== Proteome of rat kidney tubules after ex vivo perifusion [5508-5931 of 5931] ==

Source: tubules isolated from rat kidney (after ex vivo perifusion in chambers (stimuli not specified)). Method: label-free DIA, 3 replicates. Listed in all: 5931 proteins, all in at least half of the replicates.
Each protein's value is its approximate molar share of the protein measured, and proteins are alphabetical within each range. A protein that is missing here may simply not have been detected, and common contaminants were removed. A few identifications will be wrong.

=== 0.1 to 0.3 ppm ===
AABR07048473.1; Abcb11; Abcc2; Acacb; Ace; Ace2; Acox2; Adar; Adarb1; Afap1l1.
Ano1; Ap1s2; Ap5z1; Apbb2; Apc; Arhgap23; Arhgap45; Ascc2; Atrnl1; B3galt5.
Bend5; Bicc1; Bin3; Birc2; Bms1; Bop1; Bpgm; C4; Capn7; Card6.
Casc3; Casp1; Cbl; Ccdc85c; Ccdc97; Cdc40; Cdk13; Cdk16; Cep131; Cep170.
Ciao1; Ciz1; Clcnka; Clptm1l; Cnot7; Colgalt2; Cpsf2; Cspg4; Ctc1; Cul7.
Cwc25; Cyfip2; Daglb; Ddhd2; Ddx10; Ddx47; Dgkd; Dgkh; Dgkq; Dhcr24.
Dicer1; Dipk2a; Dlg5; Dmp1; Dnm3; Dnmt3a; Dock10; Dop1a; Dtd2; Egfr.
Elmo1; Epb41l4a; Epg5; Ercc4; Evpl; Exd2; Fam117b; Fam120b; Fam135a; Fastkd1.
Fhip1a; Fkbp10; Fli1; Ftsj3; Gab1; Gabpb2; Gas2l1; Gatad2a; Gemin5; Gga3.
Gimap5; Gja1; Glb1l; Gmcl1; Gnptab; Gtf3c2; Hdac3; Herc1; Hira; Hkdc1.
Homer2; Ifit1; Inpp5j; Inppl1; Ints1; Ints13; Ints2; Ints5; Ints8; Itga2b.
Itga9; Itgb4; Kalrn; Kcmf1; Kdm3b; Kiaa1671; Kng1; L1cam; Lama3; Lamc3.
Leng8; Lipe; LOC100911413; LOC120102832; Man2a2; Map1s; Map2k5; Masp2; Mcm4; Mdn1.
Med14; Med17; Med23; Med4; Men1; Mib1; Micall1; Micu2; Mkln1; Morc3.
Mpo; Mras; Mrc2; Msh6; Mta3; Mtmr7; Mycbp2; Nbeal1; Ncbp3; Ncdn.
Ncoa2; Nek4; Neo1; Nf1; Nfyc; Nif3l1; Noc4l; Nol11; Nop14; Nvl.
Oasl; Pag1; Pde1b; Pde4dip; Phf1; Phf3; Phip; Pigg; Pip4k2b; Pja1.
Pja2; Pkhd1; Plcb4; Plekha2; Plekhg1; Plekhh2; Plxna2; Poglut2; Pomk; Ppil2.
Ppp1r12b; Ppp1r16a; Ppp1r37; Ppp2r5b; Ppp3cc; Prkci; Prkcz; Prrc2b; Ptprc; R3hcc1.
R3hdm1; Rapgef4; Rassf6; Rchy1; Rmnd5a; Rnf25; Rpgr-ps1; Rps6ka4; Rreb1; Rybp.
S1pr1; Sap30bp; Scaf1; Selenon; Sgsh; Sh3bp5l; Sh3pxd2a; Sh3tc2; Sike1; Sin3b.
Slc22a24; Slc22a7; Slc26a6; Slc27a3; Smchd1; Smg6; Specc1; Spg11; Spint1; Spon1.
Spry4; Srek1; Strn4; Sult2b1; Suz12; Taf6; Taf6l; Taok3; Tasor; Tbc1d14.
Tbc1d4; Tmem51; Tnip1; Tnpo3; Tnrc6b; Tor3a; Trim14; Trim24; Trmt5; Trpm7.
Trrap; Ttc13; Ttc33; Ttc4; Ttc8; Tubgcp4; Twnk; Ubr1; Ulk3; Urgcp.
Usp32; Usp40; Vezf1; Vldlr; Wdcp; Wdr33; Wdr75; Wiz; Wnk4; Wwc1.
Wwc3; Yaf2; Zdhhc21; Zfp219; Zfp609.

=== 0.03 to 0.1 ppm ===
Adgra2; Adgra3; Afap1; Akap11; Amot; Apba1; Arhgap42; Arnt; Atad2b; Atf7ip; Aven; Bclaf3; Blzf1; Bptf; Brd1; Cadm1; Calhm2; Ccdc86; Cd14; Chd1; Chst2; Cic; Clec2l; Cnot11; Cobl; Crebbp; Crybg3; Cttnbp2; Cyp2u1; Ddx31.
Dennd2a; Dgcr8; Dnmt1; Dop1b; Eepd1; Egflam; Eif4enif1; Emilin2; Ep400; F8; Fbh1; Fchsd1; Fhod3; Fras1; Gba2; Gimap9; Gprin3; Heatr6; Hectd4; Helz2; Ift122; Igg-2a; Ighmbp2; Ints3; Ipo8; Itgax; Kazn; Kdm5a; Ltbp3; Map3k11.
Matn2; Mau2; Mcm3ap; Mcm5; Med12; Morc2; Mthfd2l; Mtmr11; Myzap; Nckipsd; Noc2l; Notch1; Nsun5; Nt5dc2; Ntmt1; Obsl1; Ophn1; Osmr; Pan2; Pik3ca; Plekhm2; Polr3a; Polr3b; Polr3e; Psd3; Pum3; Rab3ip; Rbl2; Rere; Ric1.
Ror1; Rps24-ps17; Rps6kc1; Secisbp2; Serpinb6b; Setd2; Sh2d4a; Sipa1l2; Smad4; Smg1; Sos1; Sparcl1; Spen; Sqle; Srcap; Srgap3; Ssh1; Sv2a; Taf1; Tars3; Tgfbrap1; Tmem94; Tnc; Tnxb; Trmt6; Trpv2; Tsr1; Txnrd3; Urb2; Ust5r.
Vps13b; Yeats2; Zeb1; Zfp37.

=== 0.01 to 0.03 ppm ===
Abcc9; Ago3; Baz1a; Baz2a; Cabin1; Dapk1; Ddx60; Dock2; Gmip; Hecw2; Kmt2a; Kmt2c; Ksr1; Med1; Mmp2; Myo1g; N4bp2l2; Nbeal2; Ncor2; Phc2; Prickle2; Pus7; Serac1; Syde1; Szt2; Top1mt; Urb1; Vsig10; Zc3h13.

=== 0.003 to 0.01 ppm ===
Adamts5; Eif2ak4; Kif13a; P3h3; Zfp41.

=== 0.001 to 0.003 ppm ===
Dis3l.